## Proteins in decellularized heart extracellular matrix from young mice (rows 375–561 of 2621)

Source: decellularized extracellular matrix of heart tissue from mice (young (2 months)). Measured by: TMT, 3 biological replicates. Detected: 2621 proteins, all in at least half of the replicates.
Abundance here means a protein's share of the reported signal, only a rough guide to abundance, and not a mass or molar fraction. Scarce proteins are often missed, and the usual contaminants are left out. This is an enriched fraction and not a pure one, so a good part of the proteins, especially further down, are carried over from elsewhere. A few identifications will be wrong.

Abcd3 ATP-binding cassette sub-family D member 3 [P55096]; 190 ppm, usual location: peroxisome
Hspb1 Heat shock protein beta-1 [P14602]; 190 ppm, usual location: cytoplasm and nucleus
Cisd1 CDGSH iron-sulfur domain-containing protein 1 [Q91WS0]; 190 ppm, usual location: mitochondrion
Timm50 Mitochondrial import inner membrane translocase subunit TIM50 [Q9D880]; 190 ppm, usual location: mitochondrion
Rps13 Small ribosomal subunit protein uS15 [P62301]; 190 ppm, usual location: cytoplasm and nucleus
Atp5mk ATP synthase F(0) complex subunit k, mitochondrial [Q78IK2]; 190 ppm, usual location: mitochondrion
Acad9 Complex I assembly factor ACAD9, mitochondrial [Q8JZN5]; 190 ppm, usual location: mitochondrion
Efhd2 EF-hand domain-containing protein D2 [Q9D8Y0]; 180 ppm, usual location: membrane raft
Dnase1 Deoxyribonuclease-1 [P49183]; 180 ppm, usual location: secreted and zymogen granule
Plg Plasminogen [P20918]; 180 ppm, usual location: secreted
Lama4 Laminin subunit alpha-4 [P97927]; 180 ppm, usual location: secreted and extracellular space
Cpa3 Mast cell carboxypeptidase A [P15089]; 180 ppm, usual location: cytoplasmic vesicle and secretory vesicle
Slc16a1 Monocarboxylate transporter 1 [P53986]; 180 ppm, usual location: cell membrane and basolateral cell membrane
Tmed10 Transmembrane emp24 domain-containing protein 10 [Q9D1D4]; 180 ppm, usual location: endoplasmic reticulum and Golgi
Aspn Asporin [Q99MQ4]; 180 ppm, usual location: secreted and extracellular space
Fabp4 Fatty acid-binding protein, adipocyte [P04117]; 180 ppm, usual location: cytoplasm and nucleus
Rpl9 Large ribosomal subunit protein uL6 [P51410]; 180 ppm, usual location: cytoplasm
Atad3a ATPase family AAA domain-containing protein 3A [Q925I1]; 180 ppm, usual location: mitochondrion
Nid2 Nidogen-2 [O88322]; 180 ppm, usual location: secreted and extracellular space
Clybl Citramalyl-CoA lyase, mitochondrial [Q8R4N0]; 180 ppm, usual location: mitochondrion
Aldh4a1 Delta-1-pyrroline-5-carboxylate dehydrogenase, mitochondrial [Q8CHT0]; 180 ppm, usual location: mitochondrion
Cox7a1 Cytochrome c oxidase subunit 7A1, mitochondrial [P56392]; 180 ppm, usual location: mitochondrion
Sgcd Delta-sarcoglycan [P82347]; 180 ppm, usual location: cell membrane and sarcolemma
Atp5me ATP synthase F(0) complex subunit e, mitochondrial [Q06185]; 180 ppm, usual location: mitochondrion
Eci1 Enoyl-CoA delta isomerase 1, mitochondrial [P42125]; 180 ppm, usual location: mitochondrion
Npm1 Nucleophosmin [Q61937]; 170 ppm, usual location: nucleus and nucleolus
Atp5pd ATP synthase peripheral stalk subunit d, mitochondrial [Q9DCX2]; 170 ppm, usual location: mitochondrion
Vcp Transitional endoplasmic reticulum ATPase [Q01853]; 170 ppm, usual location: cytoplasm and cytosol
Tpm1 Tropomyosin alpha-1 chain [P58771]; 170 ppm, usual location: cytoplasm and cytoskeleton
Abcb7 Iron-sulfur clusters transporter ABCB7, mitochondrial [Q61102]; 170 ppm, usual location: mitochondrion
Acacb Acetyl-CoA carboxylase 2 [E9Q4Z2]; 170 ppm, usual location: mitochondrion
Fermt2 Fermitin family homolog 2 [Q8CIB5]; 170 ppm, usual location: cytoplasm and cell cortex
Dhrs4 Dehydrogenase/reductase SDR family member 4 [Q99LB2]; 170 ppm, usual location: peroxisome
Pa2g4 Proliferation-associated protein 2G4 [P50580]; 170 ppm, usual location: cytoplasm and nucleus
Cfl2 Cofilin-2 [P45591]; 170 ppm, usual location: nucleus and cytoplasm
Agk Acylglycerol kinase, mitochondrial [Q9ESW4]; 170 ppm, usual location: mitochondrion
Macroh2a1 Core histone macro-H2A.1 [Q9QZQ8]; 170 ppm, usual location: nucleus and chromosome
Ctnna3 Catenin alpha-3 [Q65CL1]; 170 ppm, usual location: cytoplasm and cytoskeleton
Grpel1 GrpE protein homolog 1, mitochondrial [Q99LP6]; 170 ppm, usual location: mitochondrion
Acad10 Acyl-CoA dehydrogenase family member 10 [Q8K370]; 170 ppm
Pcbp2 Poly(rC)-binding protein 2 [Q61990]; 170 ppm, usual location: nucleus and cytoplasm
Ap2a1 AP-2 complex subunit alpha-1 [P17426]; 160 ppm, usual location: cell membrane and membrane
Synpo2l Synaptopodin 2-like protein [Q8BWB1]; 160 ppm, usual location: cytoplasm and cytoskeleton
Mrpl3 Large ribosomal subunit protein uL3m [Q99N95]; 160 ppm, usual location: mitochondrion
Ighm Immunoglobulin heavy constant mu [P01872]; 160 ppm, usual location: secreted and cell membrane
Myzap Myocardial zonula adherens protein [Q3UIJ9]; 160 ppm, usual location: cytoplasm and cytoskeleton
Septin7 Septin-7 [O55131]; 160 ppm, usual location: cytoplasm and chromosome
Bcat2 Branched-chain-amino-acid aminotransferase, mitochondrial [O35855]; 160 ppm, usual location: mitochondrion
Rpl37a Large ribosomal subunit protein eL43 [P61514]; 160 ppm, usual location: cytoplasm
Atad1 Outer mitochondrial transmembrane helix translocase [Q9D5T0]; 160 ppm, usual location: mitochondrion and peroxisome
Farsb Phenylalanine--tRNA ligase beta subunit [Q9WUA2]; 160 ppm, usual location: cytoplasm
Cct3 T-complex protein 1 subunit gamma [P80318]; 160 ppm, usual location: cytoplasm
Rpl34 Large ribosomal subunit protein eL34 [Q9D1R9]; 160 ppm, usual location: cytoplasm and cytosol
Erlin2 Erlin-2 [Q8BFZ9]; 160 ppm, usual location: endoplasmic reticulum
Gnb1 Guanine nucleotide-binding protein G(I)/G(S)/G(T) subunit beta-1 [P62874]; 160 ppm
Wars1 Tryptophan--tRNA ligase, cytoplasmic [P32921]; 160 ppm, usual location: cytoplasm
Gstk1 Glutathione S-transferase kappa 1 [Q9DCM2]; 160 ppm, usual location: mitochondrion
Acta1 Actin, alpha skeletal muscle [P68134]; 160 ppm, usual location: cytoplasm and cytoskeleton
Rps10 Small ribosomal subunit protein eS10 [P63325]; 160 ppm, usual location: cytoplasm and nucleus
Dnm1l Dynamin-1-like protein [Q8K1M6]; 160 ppm, usual location: cytoplasm and cytosol
Nedd4 E3 ubiquitin-protein ligase NEDD4 [P46935]; 160 ppm, usual location: cytoplasm and nucleus
Eif4g1 Eukaryotic translation initiation factor 4 gamma 1 [Q6NZJ6]; 160 ppm, usual location: cytoplasm and nucleus
Rpl19 Large ribosomal subunit protein eL19 [P84099]; 150 ppm, usual location: cytoplasm
Dnaja3 DnaJ homolog subfamily A member 3, mitochondrial [Q99M87]; 150 ppm, usual location: mitochondrion and cytoplasm
Ak2 Adenylate kinase 2, mitochondrial [Q9WTP6]; 150 ppm, usual location: mitochondrion
Hccs Holocytochrome c-type synthase [P53702]; 150 ppm, usual location: mitochondrion and membrane
Ech1 Delta(3,5)-Delta(2,4)-dienoyl-CoA isomerase, mitochondrial [O35459]; 150 ppm, usual location: mitochondrion and peroxisome
Afg1l AFG1-like ATPase [Q3V384]; 150 ppm, usual location: mitochondrion
Nfs1 Cysteine desulfurase [Q9Z1J3]; 150 ppm, usual location: mitochondrion
Cavin4 Caveolae-associated protein 4 [A2AMM0]; 150 ppm, usual location: cytoplasm and myofibril
Cox6a2 Cytochrome c oxidase subunit 6A2, mitochondrial [P43023]; 150 ppm, usual location: mitochondrion
Rps27a Ubiquitin-ribosomal protein eS31 fusion protein [P62983]; 150 ppm, usual location: cytoplasm and nucleus
Pccb Propionyl-CoA carboxylase beta chain, mitochondrial [Q99MN9]; 150 ppm, usual location: mitochondrion
Rpl30 Large ribosomal subunit protein eL30 [P62889]; 150 ppm, usual location: cytoplasm
Apoo MICOS complex subunit Mic26 [Q9DCZ4]; 150 ppm, usual location: mitochondrion and endoplasmic reticulum
Gpx4 Phospholipid hydroperoxide glutathione peroxidase GPX4 [O70325]; 150 ppm, usual location: mitochondrion and cytoplasm
Abce1 ATP-binding cassette sub-family E member 1 [P61222]; 150 ppm, usual location: cytoplasm and mitochondrion
Hsp90b1 Endoplasmin [P08113]; 140 ppm, usual location: endoplasmic reticulum and sarcoplasmic reticulum lumen
Hnrnpk Heterogeneous nuclear ribonucleoprotein K [P61979]; 140 ppm, usual location: cytoplasm and nucleus
Acadsb Short/branched chain specific acyl-CoA dehydrogenase, mitochondrial [Q9DBL1]; 140 ppm, usual location: mitochondrion
Ezr Ezrin [P26040]; 140 ppm, usual location: apical cell membrane and cell projection
Mb Myoglobin [P04247]; 140 ppm, usual location: cytoplasm and sarcoplasm
Mdh1 Malate dehydrogenase, cytoplasmic [P14152]; 140 ppm, usual location: cytoplasm and cytosol
Hspb8 Heat shock protein beta-8 [Q9JK92]; 140 ppm, usual location: cytoplasm and nucleus
Mlf1 Myeloid leukemia factor 1 [Q9QWV4]; 140 ppm, usual location: cytoplasm and nucleus
Hint2 Adenosine 5'-monophosphoramidase HINT2 [Q9D0S9]; 140 ppm, usual location: mitochondrion
Sacm1l Phosphatidylinositol-3-phosphatase SAC1 [Q9EP69]; 140 ppm, usual location: endoplasmic reticulum and Golgi
Ldha L-lactate dehydrogenase A chain [P06151]; 140 ppm, usual location: cytoplasm
Ugp2 UTP--glucose-1-phosphate uridylyltransferase [Q91ZJ5]; 140 ppm, usual location: cytoplasm
Mapre2 Microtubule-associated protein RP/EB family member 2 [Q8R001]; 140 ppm, usual location: cytoplasm and cytoskeleton
Dars1 Aspartate--tRNA ligase, cytoplasmic [Q922B2]; 140 ppm, usual location: cytoplasm
Sorbs1 Sorbin and SH3 domain-containing protein 1 [Q62417]; 140 ppm, usual location: cell junction and adherens junction
Tecr Very-long-chain enoyl-CoA reductase [Q9CY27]; 140 ppm, usual location: endoplasmic reticulum
Eif4a1 Eukaryotic initiation factor 4A-I [P60843]; 140 ppm, usual location: cytoplasm and perinuclear region
Psmd6 26S proteasome non-ATPase regulatory subunit 6 [Q99JI4]; 140 ppm
Itih4 Inter alpha-trypsin inhibitor, heavy chain 4 [A6X935]; 140 ppm, usual location: secreted
Gja1 Gap junction alpha-1 protein [P23242]; 140 ppm, usual location: cell membrane and cell junction
Cct7 T-complex protein 1 subunit eta [P80313]; 140 ppm, usual location: cytoplasm
Cyc1 Cytochrome c1, heme protein, mitochondrial [Q9D0M3]; 140 ppm, usual location: mitochondrion
Ap2m1 AP-2 complex subunit mu [P84091]; 140 ppm, usual location: cell membrane and membrane
Actn1 Alpha-actinin-1 [Q7TPR4]; 140 ppm, usual location: cytoplasm and cytoskeleton
Hspb7 Heat shock protein beta-7 [P35385]; 130 ppm, usual location: cytoplasm and nucleus
Rpl37 Large ribosomal subunit protein eL37 [Q9D823]; 130 ppm, usual location: cytoplasm
Pmpcb Mitochondrial-processing peptidase subunit beta [Q9CXT8]; 130 ppm, usual location: mitochondrion
Ahsg Alpha-2-HS-glycoprotein [P29699]; 130 ppm, usual location: secreted
Actb Actin, cytoplasmic 1 [P60710]; 130 ppm, usual location: cytoplasm and cytoskeleton
Rpl10a Large ribosomal subunit protein uL1 [P53026]; 130 ppm, usual location: cytoplasm
Rps15a Small ribosomal subunit protein uS8 [P62245]; 130 ppm, usual location: cytoplasm and nucleus
Tmod1 Tropomodulin-1 [P49813]; 130 ppm, usual location: cytoplasm and cytoskeleton
Pura Transcriptional activator protein Pur-alpha [P42669]; 130 ppm, usual location: nucleus
Hnrnpd Heterogeneous nuclear ribonucleoprotein D0 [Q60668]; 130 ppm, usual location: nucleus and cytoplasm
Hyou1 Hypoxia up-regulated protein 1 [Q9JKR6]; 130 ppm, usual location: endoplasmic reticulum
Dpysl2 Dihydropyrimidinase-related protein 2 [O08553]; 130 ppm, usual location: cytoplasm and cytosol
Sccpdh Saccharopine dehydrogenase-like oxidoreductase [Q8R127]; 130 ppm
Dnm2 Dynamin-2 [P39054]; 130 ppm, usual location: cytoplasm and cytoskeleton
Oxsr1 Serine/threonine-protein kinase OSR1 [Q6P9R2]; 130 ppm, usual location: cytoplasm
Fkbp3 Peptidyl-prolyl cis-trans isomerase FKBP3 [Q62446]; 130 ppm, usual location: nucleus
Myot Myotilin [Q9JIF9]; 130 ppm, usual location: cell membrane and sarcolemma
Ak1 Adenylate kinase isoenzyme 1 [Q9R0Y5]; 130 ppm, usual location: cytoplasm
Prdx5 Peroxiredoxin-5, mitochondrial [P99029]; 130 ppm, usual location: mitochondrion and cytoplasm
Fbn2 Fibrillin-2 [Q61555]; 130 ppm, usual location: secreted and extracellular space
Fkbp2 Peptidyl-prolyl cis-trans isomerase FKBP2 [P45878]; 130 ppm, usual location: endoplasmic reticulum
Pdia2 Protein disulfide-isomerase A2 [D3Z6P0]; 130 ppm, usual location: endoplasmic reticulum
Mrps5 Small ribosomal subunit protein uS5m [Q99N87]; 130 ppm, usual location: mitochondrion
Bphl Serine hydrolase BPHL [Q8R164]; 130 ppm, usual location: mitochondrion
Pgk2 Phosphoglycerate kinase 2 [P09041]; 130 ppm, usual location: cytoplasm
Rpl35 Large ribosomal subunit protein uL29 [Q6ZWV7]; 130 ppm, usual location: cytoplasm
Sdhd Succinate dehydrogenase [ubiquinone] cytochrome b small subunit, mitochondrial [Q9CXV1]; 130 ppm, usual location: mitochondrion
Ran GTP-binding nuclear protein Ran [P62827]; 130 ppm, usual location: nucleus and cytoplasm
Ddx1 ATP-dependent RNA helicase DDX1 [Q91VR5]; 130 ppm, usual location: nucleus and cytoplasm
Ddost Dolichyl-diphosphooligosaccharide--protein glycosyltransferase 48 kDa subunit [O54734]; 130 ppm, usual location: endoplasmic reticulum
Flna Filamin-A [Q8BTM8]; 130 ppm, usual location: cytoplasm and cell cortex
Slc12a7 Solute carrier family 12 member 7 [Q9WVL3]; 130 ppm, usual location: cell membrane
Lpl Lipoprotein lipase [P11152]; 130 ppm, usual location: cell membrane and secreted
Trim72 Tripartite motif-containing protein 72 [Q1XH17]; 130 ppm, usual location: cell membrane and sarcolemma
Macrod1 ADP-ribose glycohydrolase MACROD1 [Q922B1]; 130 ppm, usual location: nucleus
Ehd1 EH domain-containing protein 1 [Q9WVK4]; 120 ppm, usual location: recycling endosome membrane and early endosome membrane
Eci2 Enoyl-CoA delta isomerase 2 [Q9WUR2]; 120 ppm, usual location: mitochondrion and peroxisome
Tbca Tubulin-specific chaperone A [P48428]; 120 ppm, usual location: cytoplasm and cytoskeleton
Hnrnpl Heterogeneous nuclear ribonucleoprotein L [Q8R081]; 120 ppm, usual location: nucleus and nucleoplasm
Tnnt2 Troponin T, cardiac muscle [P50752]; 120 ppm
Dsg2 Desmoglein-2 [O55111]; 120 ppm, usual location: cell membrane and cell junction
Taco1 Translational activator of cytochrome c oxidase 1 [Q8K0Z7]; 120 ppm, usual location: mitochondrion
Jph2 Junctophilin-2 [Q9ET78]; 120 ppm, usual location: cell membrane and sarcoplasmic reticulum membrane
Cox6c Cytochrome c oxidase subunit 6C [Q9CPQ1]; 120 ppm, usual location: mitochondrion
Sdr39u1 Epimerase family protein SDR39U1 [Q5M8N4]; 120 ppm
Rpl18 Large ribosomal subunit protein eL18 [P35980]; 120 ppm, usual location: cytoplasm and cytosol
Ndufa2 NADH dehydrogenase [ubiquinone] 1 alpha subcomplex subunit 2 [Q9CQ75]; 120 ppm, usual location: mitochondrion
Dynll2 Dynein light chain 2, cytoplasmic [Q9D0M5]; 120 ppm, usual location: cytoplasm and cytoskeleton
Acsf2 Medium-chain acyl-CoA ligase ACSF2, mitochondrial [Q8VCW8]; 120 ppm, usual location: mitochondrion
Macf1 Microtubule-actin cross-linking factor 1, isoforms 1/2/3/4 [Q9QXZ0]; 120 ppm, usual location: cytoplasm and cytoskeleton
Fus RNA-binding protein FUS [P56959]; 120 ppm, usual location: nucleus
Fbln2 Fibulin-2 [P37889]; 120 ppm, usual location: secreted and extracellular space
Fbxo40 F-box only protein 40 [P62932]; 120 ppm, usual location: cytoplasm
Eif2s3x Eukaryotic translation initiation factor 2 subunit 3, X-linked [Q9Z0N1]; 120 ppm, usual location: cytoplasm and cytosol
Kank2 KN motif and ankyrin repeat domain-containing protein 2 [Q8BX02]; 120 ppm, usual location: cytoplasm and mitochondrion
Rab1a Ras-related protein Rab-1A [P62821]; 120 ppm, usual location: Golgi and endoplasmic reticulum
Matr3 Matrin-3 [Q8K310]; 120 ppm, usual location: nucleus
Coq5 2-methoxy-6-polyprenyl-1,4-benzoquinol methylase, mitochondrial [Q9CXI0]; 120 ppm, usual location: mitochondrion
Dctn1 Dynactin subunit 1 [O08788]; 110 ppm, usual location: cytoplasm and cytoskeleton
Dnaja2 DnaJ homolog subfamily A member 2 [Q9QYJ0]; 110 ppm, usual location: membrane
Macroh2a2 Core histone macro-H2A.2 [Q8CCK0]; 110 ppm, usual location: nucleus and chromosome
Atp1a2 Sodium/potassium-transporting ATPase subunit alpha-2 [Q6PIE5]; 110 ppm, usual location: membrane and cell membrane
Oat Ornithine aminotransferase, mitochondrial [P29758]; 110 ppm, usual location: mitochondrion
Dnajc11 DnaJ homolog subfamily C member 11 [Q5U458]; 110 ppm, usual location: mitochondrion
Lap3 Cytosol aminopeptidase [Q9CPY7]; 110 ppm, usual location: cytoplasm
Itih1 Inter-alpha-trypsin inhibitor heavy chain H1 [Q61702]; 110 ppm, usual location: secreted
Emilin2 EMILIN-2 [Q8K482]; 110 ppm, usual location: secreted and extracellular space
Map2 Microtubule-associated protein 2 [P20357]; 110 ppm, usual location: cytoplasm and cytoskeleton
Abcc9 ATP-binding cassette sub-family C member 9 [P70170]; 110 ppm, usual location: membrane
Ckm Creatine kinase M-type [P07310]; 110 ppm, usual location: cytoplasm
Cox5a Cytochrome c oxidase subunit 5A, mitochondrial [P12787]; 110 ppm, usual location: mitochondrion
Tuba8 Tubulin alpha-8 chain [Q9JJZ2]; 110 ppm, usual location: cytoplasm and cytoskeleton
Fubp1 Far upstream element-binding protein 1 [Q91WJ8]; 110 ppm, usual location: nucleus
Ola1 Obg-like ATPase 1 [Q9CZ30]; 110 ppm, usual location: cytoplasm and nucleus
Fabp3 Fatty acid-binding protein, heart [P11404]; 110 ppm, usual location: cytoplasm
Actr2 Actin-related protein 2 [P61161]; 110 ppm, usual location: cytoplasm and cytoskeleton
Nceh1 Neutral cholesterol ester hydrolase 1 [Q8BLF1]; 110 ppm, usual location: cell membrane and microsome
Ctsd Cathepsin D [P18242]; 110 ppm, usual location: lysosome and melanosome
Rab11b Ras-related protein Rab-11B [P46638]; 110 ppm, usual location: recycling endosome membrane and cytoplasmic vesicle
Ndrg2 Protein NDRG2 [Q9QYG0]; 110 ppm, usual location: cytoplasm and perinuclear region
Hnrnpab Heterogeneous nuclear ribonucleoprotein A/B [Q99020]; 110 ppm, usual location: nucleus and cytoplasm
Taldo1 Transaldolase [Q93092]; 110 ppm, usual location: nucleus and cytoplasm
Ptpn11 Tyrosine-protein phosphatase non-receptor type 11 [P35235]; 110 ppm, usual location: cytoplasm
Me3 NADP-dependent malic enzyme, mitochondrial [Q8BMF3]; 110 ppm, usual location: mitochondrion
Hp1bp3 Heterochromatin protein 1-binding protein 3 [Q3TEA8]; 110 ppm, usual location: nucleus and chromosome
Lum Lumican [P51885]; 110 ppm, usual location: secreted and extracellular space